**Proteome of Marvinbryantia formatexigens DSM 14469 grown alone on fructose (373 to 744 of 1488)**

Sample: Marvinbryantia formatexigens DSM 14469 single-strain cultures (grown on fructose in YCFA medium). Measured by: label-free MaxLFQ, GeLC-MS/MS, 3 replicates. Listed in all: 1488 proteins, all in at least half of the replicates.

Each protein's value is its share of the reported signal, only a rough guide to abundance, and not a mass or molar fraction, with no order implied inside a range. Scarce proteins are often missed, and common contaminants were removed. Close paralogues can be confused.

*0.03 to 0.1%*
EET58212.1, ribosome-binding factor A
EET58268.1, aminotransferase, class I/II
EET58387.1, ABC transporter, ATP-binding protein
EET58392.1, 4Fe-4S binding domain protein
EET58457.1, histidinol dehydrogenase
EET58668.1, DJ-1 family protein
EET58758.1, Hsp90 protein
EET58765.1, pyruvate kinase
EET58824.1, hypothetical protein BRYFOR_09284
EET58903.1, DNA polymerase III, beta subunit
EET58906.1, DNA gyrase, B subunit
EET58930.1, putative chaperone protein DnaK
EET59319.1, radical SAM domain protein
EET59377.1, phenylalanine--tRNA ligase, alpha subunit
EET59390.1, 2-isopropylmalate synthase
EET59392.1, LPXTG-motif cell wall anchor domain protein
EET59402.1, EDD domain protein, DegV family
EET59603.1, proline--tRNA ligase
EET59611.1, hypothetical protein BRYFOR_08469
EET59725.1, phosphonate ABC transporter, ATP-binding protein
EET59792.1, L-arabinose isomerase
EET59939.1, pyruvate, phosphate dikinase
EET60055.1, GTP-binding protein YchF
EET60183.1, hypothetical protein BRYFOR_07743
EET60214.1, glutamate N-acetyltransferase/amino-acid acetyltransferase
EET60581.1, 2-C-methyl-D-erythritol 4-phosphate cytidylyltransferase
EET60608.1, hypothetical protein BRYFOR_07426
EET60647.1, cell envelope-like function transcriptional attenuator common domain protein
EET60659.1, glucose-1-phosphate thymidylyltransferase
EET60712.1, BMC domain protein
EET60952.1, YmdA/YtgF family protein
EET60967.1, iron-only hydrogenase maturation rSAM protein HydG
EET61019.1, glutamate--tRNA ligase
EET61048.1, sporulation protein YtfJ
EET61111.1, nicotinate phosphoribosyltransferase
EET61121.1, SH3 domain protein
EET61197.1, ABC transporter, ATP-binding protein
EET61436.1, GHMP kinase, N-terminal domain protein
EET61535.1, Obg family GTPase CgtA, partial
EET61563.1, hypothetical protein BRYFOR_06246
EET61574.1, methylglyoxal synthase
EET61591.1, glutamate-5-semialdehyde dehydrogenase
EET61676.1, carbon-monoxide dehydrogenase, catalytic subunit
EET61709.1, fatty acid/phospholipid synthesis protein PlsX
EET61767.1, competence/damage-inducible domain protein CinA
EET61827.1, adenylosuccinate lyase
EET61874.1, hypothetical protein BRYFOR_06066
EET61945.1, efflux transporter, RND family, MFP subunit
EET61947.1, hypothetical protein BRYFOR_06141
EET61967.1, response regulator receiver domain protein
EET62093.1, shikimate kinase
EET62167.1, response regulator receiver domain protein
EET62201.1, GTP-binding protein TypA
EET62222.1, EDD domain protein, DegV family
EET62351.1, putative Glutamate-1-semialdehyde 2,1-aminomutase
EET62455.1, hypothetical protein BRYFOR_05490
EET62530.1, aldose 1-epimerase
EET62560.1, hypothetical protein BRYFOR_05595
EET62583.1, acetyltransferase, GNAT family
EET62750.1, HAD hydrolase, family IA, variant 1
EET62802.1, oxidoreductase, aldo/keto reductase family protein
EET62804.1, 4Fe-4S binding domain protein
EET62833.1, hypothetical protein BRYFOR_05184
EET62838.1, ABC transporter, solute-binding protein
EET62887.1, arginine--tRNA ligase
EET62917.1, ribose-phosphate diphosphokinase

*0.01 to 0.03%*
EET58112.1, hypothetical protein BRYFOR_09930
EET58152.1, hypothetical protein BRYFOR_09901
EET58160.1, cytidylate kinase
EET58213.1, translation initiation factor IF-2, partial
EET58228.1, ABC transporter, ATP-binding protein
EET58255.1, histidine triad domain protein
EET58260.1, EDD domain protein, DegV family
EET58263.1, chaperonin HslO
EET58267.1, histidinol-phosphate transaminase
EET58269.1, hypothetical protein BRYFOR_09790
EET58300.1, anaerobic ribonucleoside-triphosphate reductase
EET58386.1, hypothetical protein BRYFOR_09675
EET58394.1, asparagine--tRNA ligase
EET58395.1, response regulator receiver domain protein
EET58398.1, transcriptional regulator, Sir2 family
EET58413.1, methionine--tRNA ligase
EET58417.1, DNA-binding protein, YbaB/EbfC family
EET58425.1, GTP1/OBG, partial
EET58446.1, hypothetical protein BRYFOR_09603
EET58455.1, imidazoleglycerol-phosphate dehydratase
EET58459.1, ATP phosphoribosyltransferase, regulatory subunit
EET58500.1, transcription antitermination factor NusB
EET58507.1, arginine repressor
EET58522.1, dinuclear metal center protein, YbgI family
EET58550.1, aspartate carbamoyltransferase
EET58556.1, dihydropteroate synthase
EET58558.1, prephenate dehydratase
EET58559.1, hypothetical protein BRYFOR_09483
EET58571.1, ABC transporter, ATP-binding protein
EET58588.1, repeat protein
EET58626.1, hypothetical protein BRYFOR_09462
EET58648.1, ABC transporter, ATP-binding protein
EET58658.1, ABC transporter, ATP-binding protein
EET58660.1, 4-alpha-glucanotransferase
EET58661.1, cobalt ABC transporter, ATP-binding protein
EET58680.1, ATP-dependent Clp protease, ATP-binding subunit ClpX
EET58682.1, ribosome biogenesis GTP-binding protein YsxC
EET58693.1, hypothetical protein BRYFOR_09292
EET58804.1, di-trans,poly-cis-decaprenylcistransferase
EET58806.1, 1-deoxy-D-xylulose 5-phosphate reductoisomerase
EET58817.1, cell envelope-like function transcriptional attenuator common domain protein
EET58889.1, ParB-like protein
EET58891.1, hypothetical protein BRYFOR_09180
EET58904.1, S4 domain protein
EET58907.1, DNA gyrase, A subunit
EET58925.1, hypothetical protein BRYFOR_09031
EET58926.1, hypothetical protein BRYFOR_09032
EET58936.1, hypothetical protein BRYFOR_09042
EET59006.1, putative hydrolase
EET59150.1, hypothetical protein BRYFOR_08864
EET59156.1, putative serine O-acetyltransferase
EET59160.1, UDP-N-acetylmuramoyl-tripeptide--D-alanyl-D-alanine ligase
EET59177.1, M42 glutamyl aminopeptidase
EET59184.1, 4-(cytidine 5'-diphospho)-2-C-methyl-D-erythritol kinase
EET59196.1, hypothetical protein BRYFOR_08910
EET59199.1, pyridine nucleotide-disulfide oxidoreductase
EET59253.1, carbonate dehydratase
EET59290.1, YhcH/YjgK/YiaL family protein
EET59309.1, preprotein translocase, SecG subunit
EET59376.1, phenylalanine--tRNA ligase, beta subunit
EET59396.1, cell wall-binding repeat protein
EET59409.1, ABC transporter, ATP-binding protein
EET59498.1, universal bacterial protein YeaZ
EET59506.1, Tex-like protein N-terminal domain protein
EET59507.1, putative homoserine kinase
EET59513.1, peptide chain release factor 2
EET59528.1, putative FeS assembly ATPase SufC
EET59529.1, SufB/sufD domain protein
EET59545.1, B12 binding domain protein
EET59546.1, hypothetical protein BRYFOR_08400
EET59554.1, EDD domain protein, DegV family
EET59583.1, glycosyl hydrolase, family 18
EET59592.1, hypothetical protein BRYFOR_08450
EET59597.1, Sua5/YciO/YrdC/YwlC family protein
EET59598.1, low molecular weight phosphotyrosine protein phosphatase
EET59600.1, uracil phosphoribosyltransferase
EET59610.1, ABC transporter, ATP-binding protein
EET59612.1, phosphopentomutase
EET59618.1, sortase B signal domain, QVPTGV class
EET59696.1, metallo-beta-lactamase domain protein
EET59697.1, lipid kinase, YegS/Rv2252/BmrU family
EET59700.1, tRNA (guanine-N(7)-)-methyltransferase
EET59714.1, YbaK/EbsC protein
EET59749.1, phosphoglycerate mutase family protein
EET59754.1, cupin domain protein
EET59772.1, RNA methyltransferase, TrmH family, group 3
EET59787.1, sugar-binding domain protein
EET59800.1, ABC transporter, solute-binding protein
EET59820.1, anthranilate phosphoribosyltransferase
EET59831.1, divergent AAA domain protein
EET59847.1, LL-diaminopimelate aminotransferase
EET59852.1, hypothetical protein BRYFOR_08226
EET59871.1, hypothetical protein BRYFOR_08245
EET59887.1, orotate phosphoribosyltransferase
EET59891.1, hypothetical protein BRYFOR_08014
EET59894.1, phosphoribosylglycinamide formyltransferase
EET59898.1, ATPase family associated with various cellular activities (AAA)
EET59940.1, phosphorylase family
EET59944.1, aminotransferase, class I/II
EET59960.1, methyltransferase domain protein
EET59985.1, beta-galactosidase trimerization domain protein
EET59986.1, glycosyl hydrolase family 3 N-terminal domain protein
EET60034.1, DNA-directed RNA polymerase, beta' subunit
EET60040.1, UDP-N-acetylmuramoyl-L-alanyl-D-glutamate--2,6-diaminopimelate ligase
EET60043.1, methionyl-tRNA formyltransferase
EET60047.1, protein phosphatase 2C
EET60065.1, UDP-N-acetylmuramoyl-L-alanine--D-glutamate ligase
EET60070.1, N-acetylmuramoyl-L-alanine amidase
EET60074.1, HPr(Ser) kinase/phosphatase
EET60088.1, hypothetical protein BRYFOR_07939
EET60089.1, basic membrane protein
EET60125.1, methionine aminopeptidase, type I
EET60133.1, valine--tRNA ligase
EET60174.1, UDP-galactopyranose mutase
EET60175.1, hypothetical protein BRYFOR_07735
EET60177.1, AMP-binding enzyme
EET60186.1, GTP-binding protein LepA
EET60190.1, heat-inducible transcription repressor HrcA
EET60194.1, ribosomal protein L11 methyltransferase
EET60199.1, hypothetical protein BRYFOR_07759
EET60204.1, hypothetical protein BRYFOR_07764
EET60205.1, hypothetical protein BRYFOR_07765
EET60212.1, N-acetyl-gamma-glutamyl-phosphate reductase
EET60213.1, acetyltransferase, GNAT family
EET60215.1, acetylglutamate kinase
EET60216.1, aminotransferase, acetylornithine/succinylornithine family
EET60226.1, phosphopantothenoylcysteine decarboxylase/phosphopantothenate--cysteine ligase
EET60277.1, ABC transporter, solute-binding protein
EET60306.1, hypothetical protein BRYFOR_07502
EET60416.1, hypothetical protein BRYFOR_07612
EET60485.1, LICD family protein
EET60528.1, ACT domain protein
EET60536.1, hypothetical protein BRYFOR_07353
EET60542.1, hypothetical protein BRYFOR_07359
EET60548.1, hypothetical protein BRYFOR_07365
EET60551.1, hypothetical protein BRYFOR_07368
EET60569.1, hypothetical protein BRYFOR_07387
EET60579.1, hypothetical protein BRYFOR_07397
EET60580.1, alcohol dehydrogenase, zinc-containing
EET60591.1, hypothetical protein BRYFOR_07409
EET60600.1, putative excinuclease ABC, A subunit
EET60612.1, transcription elongation factor GreA
EET60627.1, cell wall-binding repeat protein
EET60630.1, phosphodiesterase family protein
EET60644.1, ATP-dependent Clp protease, ATP-binding subunit ClpX
EET60650.1, dTDP-4-amino-4,6-dideoxy-D-glucose transaminase
EET60655.1, ABC transporter, ATP-binding protein
EET60698.1, acetyltransferase, GNAT family
EET60702.1, BMC domain protein
EET60703.1, Respiratory-chain NADH dehydrogenase 51 Kd subunit
EET60704.1, ethanolamine utilization protein EutN/carboxysome structural protein Ccml
EET60716.1, ethanolamine utilization protein EutA
EET60717.1, ethanolamine utilization protein, EutP
EET60809.1, hypothetical protein BRYFOR_07272
EET60815.1, hypothetical protein BRYFOR_07278
EET60820.1, xylulokinase
EET60955.1, cysteine synthase A
EET60958.1, hypothetical protein BRYFOR_07024
EET60974.1, dihydrofolate reductase
EET60975.1, asparagine synthase (glutamine-hydrolyzing)
EET60981.1, homoserine O-succinyltransferase
EET61007.1, putative CoA-substrate-specific enzyme activase
EET61008.1, tRNA-guanine transglycosylase
EET61011.1, dihydroxy-acid dehydratase
EET61017.1, 1,4-alpha-glucan branching enzyme
EET61022.1, putative glycogen debranching enzyme GlgX
EET61024.1, S-ribosylhomocysteinase LuxS
EET61039.1, hypothetical protein BRYFOR_07107
EET61054.1, hypothetical protein BRYFOR_07122
EET61056.1, methylglyoxal synthase
EET61098.1, hypothetical protein BRYFOR_06742
EET61100.1, nitroreductase family protein
EET61101.1, aminoacyl-tRNA hydrolase
EET61113.1, Acyl-ACP thioesterase
EET61114.1, S1 RNA binding domain protein
EET61115.1, putative endoribonuclease L-PSP
EET61116.1, hypothetical protein BRYFOR_06761
EET61128.1, hypothetical protein BRYFOR_06773
EET61200.1, ABC transporter, solute-binding protein
EET61210.1, class II glutamine amidotransferase
EET61270.1, glycosyl hydrolase family 3 N-terminal domain protein
EET61282.1, hypothetical protein BRYFOR_06927
EET61285.1, peptidase M16 inactive domain protein, partial
EET61380.1, GMP synthase (glutamine-hydrolyzing) domain protein
EET61383.1, NAD dependent epimerase/dehydratase family protein
EET61392.1, thioredoxin-disulfide reductase
EET61397.1, thioredoxin
EET61434.1, nitrite/sulfite reductase ferredoxin domain protein
EET61441.1, SCP-like protein
EET61444.1, ABC transporter, ATP-binding protein
EET61454.1, carbamoyl-phosphate synthase, large subunit
EET61456.1, kinase, PfkB family
EET61515.1, Hsp20/alpha crystallin family protein
EET61517.1, N-acylglucosamine 2-epimerase
EET61528.1, HDIG domain protein
EET61536.1, RNA-binding protein, YhbY family
EET61537.1, nicotinate-nucleotide adenylyltransferase
EET61540.1, heavy metal-associated domain protein
EET61544.1, repressor LexA
EET61566.1, 3-dehydroquinate synthase
EET61569.1, hypothetical protein BRYFOR_06252
EET61570.1, pyridoxal phosphate enzyme, YggS family
EET61581.1, rod shape-determining protein MreC
EET61614.1, hypothetical protein BRYFOR_06297
EET61624.1, hydrogenase, Fe-only
EET61668.1, formate--tetrahydrofolate ligase
EET61669.1, hypothetical protein BRYFOR_06352
EET61670.1, 2Fe-2S iron-sulfur cluster binding domain protein
EET61675.1, CobQ/CobB/MinD/ParA nucleotide binding domain protein
EET61681.1, ABC transporter, ATP-binding protein
EET61693.1, ribosome biogenesis GTP-binding protein YlqF
EET61699.1, hypothetical protein BRYFOR_06382
EET61701.1, signal recognition particle protein
EET61715.1, aldehyde dehydrogenase (NAD) family protein
EET61752.1, O-acetylhomoserine aminocarboxypropyltransferase/cysteine synthase
EET61753.1, N-acetylglucosamine-6-phosphate deacetylase
EET61754.1, glucosamine-6-phosphate deaminase
EET61772.1, guanylate kinase
EET61774.1, TIGR00255 family protein
EET61856.1, LysR substrate binding domain protein
EET61857.1, diaminopimelate decarboxylase
EET61866.1, renal dipeptidase family protein
EET61870.1, radical SAM domain protein
EET61876.1, dinitrogenase iron-molybdenum cofactor
EET61881.1, TrkA N-terminal domain protein
EET61938.1, RelA/SpoT family protein
EET61953.1, addiction module antidote protein HigA
EET61963.1, TrkA N-terminal domain protein
EET62011.1, hypothetical protein BRYFOR_06205
EET62025.1, putative guanylate kinase
EET62026.1, DNA polymerase III, delta' subunit
EET62027.1, PSP1 C-terminal domain protein
EET62074.1, hypothetical protein BRYFOR_05737
EET62095.1, oligoendopeptidase, M3 family
EET62115.1, exodeoxyribonuclease III
EET62132.1, oligoendopeptidase F
EET62141.1, LPXTG-motif cell wall anchor domain protein
EET62148.1, ABC transporter, substrate-binding protein, family 5
EET62152.1, alpha amylase, catalytic domain protein
EET62153.1, 1,4-alpha-glucan branching enzyme
EET62175.1, WbqC-like protein
EET62206.1, ABC transporter, ATP-binding protein
EET62207.1, ABC transporter, ATP-binding protein
EET62220.1, dihydrodipicolinate reductase
EET62232.1, CTP synthase
EET62235.1, ATP-dependent metallopeptidase HflB
EET62240.1, ATPase family associated with various cellular activities (AAA)
EET62254.1, glutamate--ammonia ligase, catalytic domain protein
EET62318.1, transcription termination factor Rho
EET62326.1, hypothetical protein BRYFOR_05359
EET62333.1, precorrin-4 C(11)-methyltransferase
EET62343.1, putative precorrin-8X methylmutase
EET62344.1, hypothetical protein BRYFOR_05377
EET62349.1, porphyrin biosynthesis protein HemD
EET62350.1, porphobilinogen synthase
EET62366.1, hypothetical protein BRYFOR_05399
EET62370.1, hypothetical protein BRYFOR_05403
EET62387.1, DNA-binding helix-turn-helix protein
EET62448.1, hypothetical protein BRYFOR_05483
EET62469.1, hypothetical protein BRYFOR_05504
EET62494.1, hypothetical protein BRYFOR_05529
EET62496.1, glycosyltransferase, group 2 family protein
EET62499.1, alpha amylase, catalytic domain protein
EET62500.1, glutamine--tRNA ligase
EET62510.1, putative trigger factor
EET62513.1, export membrane protein SecD
EET62522.1, imidazole glycerol phosphate synthase, glutamine amidotransferase subunit
EET62523.1, imidazoleglycerol phosphate synthase, cyclase subunit
EET62524.1, uracil-DNA glycosylase
EET62526.1, OmpA family protein
EET62561.1, putative endonuclease III
EET62595.1, ABC transporter, solute-binding protein
EET62597.1, hypothetical protein BRYFOR_05632
EET62598.1, ATP synthase F1, epsilon subunit
EET62614.1, tetratricopeptide repeat protein
EET62619.1, alpha-galactosidase
EET62620.1, alpha amylase, catalytic domain protein
EET62621.1, glycosyl hydrolase family 32
EET62622.1, ABC transporter, permease protein
EET62631.1, transcriptional regulator, LacI family
EET62664.1, arabinose-binding protein
EET62689.1, 4-phosphoerythronate dehydrogenase
EET62718.1, peptidase T
EET62727.1, ABC transporter, solute-binding protein
EET62752.1, alpha amylase, catalytic domain protein
EET62767.1, transcriptional regulator, effector binding domain protein
EET62781.1, glycosyl hydrolase, family 31
EET62792.1, 4-alpha-glucanotransferase
EET62793.1, sugar-binding domain protein
EET62808.1, mannonate dehydratase
EET62817.1, glucuronate isomerase
EET62822.1, oligoendopeptidase F
EET62823.1, tetratricopeptide repeat protein
EET62827.1, glycosyl hydrolase family 3 N-terminal domain protein
EET62836.1, phosphotransferase enzyme family
EET62841.1, transcriptional regulator, RpiR family
EET62844.1, putative N-acetylmannosamine-6-phosphate epimerase
EET62881.1, hypothetical protein BRYFOR_05232
EET62892.1, signal peptidase I
EET62895.1, phosphoribosylformylglycinamidine synthase
EET62896.1, hypothetical protein BRYFOR_05247
EET62926.1, putative glucose-1-phosphate adenylyltransferase, GlgD subunit
EET62928.1, Alpha-L-arabinofuranosidase domain protein
EET62930.1, glycosyl hydrolase, family 43
EET62951.1, HDIG domain protein
EET62956.1, amidohydrolase family protein